Title: Plasmodium falciparum Kinetochore protein SPC25 (PF3D7_1345900)

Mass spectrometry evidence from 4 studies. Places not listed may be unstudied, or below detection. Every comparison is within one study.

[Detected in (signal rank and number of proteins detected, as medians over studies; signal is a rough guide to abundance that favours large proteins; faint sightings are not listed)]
• gametocytes	rank 590 of 4300 (1 study)
• cultured cells (Plasmodium falciparum with Homo sapiens)	rank 1200 of 2500 (1 study)
• cultured cells	rank 1500 of 3800 (2 studies, 1400 to 1500)
• asexual blood stage (Plasmodium falciparum with Homo sapiens)	rank 2800 of 5900 (1 study)

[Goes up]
• GID1 knockout vs wild type — Plasmodium falciparum parasites in cultured human red blood cells, whole cell lysate — 1.6× (n=5)
• GID2 knockout vs wild type — Plasmodium falciparum parasites in cultured human red blood cells, whole cell lysate — 2.1× (n=5)

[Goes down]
• DPL deletion vs wild type, day 6 — Plasmodium falciparum IGP2 gametocytes in cultured human red blood cells — 1.5× (n=4)
• DPL deletion vs wild type, day 9 — Plasmodium falciparum IGP2 gametocytes in cultured human red blood cells — 2× (n=4)
• DPL deletion vs wild type, day 12 — Plasmodium falciparum IGP2 gametocytes in cultured human red blood cells — 2× (n=4)